Title: TG 16:0_14:0_22:6

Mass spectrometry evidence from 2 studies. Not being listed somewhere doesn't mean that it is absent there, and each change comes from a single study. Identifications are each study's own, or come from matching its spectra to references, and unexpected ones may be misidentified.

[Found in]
- adipocyte spheroids (Homo sapiens) — 1 study
- bone marrow-derived macrophages (Mus musculus) — 1 study

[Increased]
- bone marrow-derived macrophages from mice; LPS plus IFNγ vs untreated: 20x (n=4)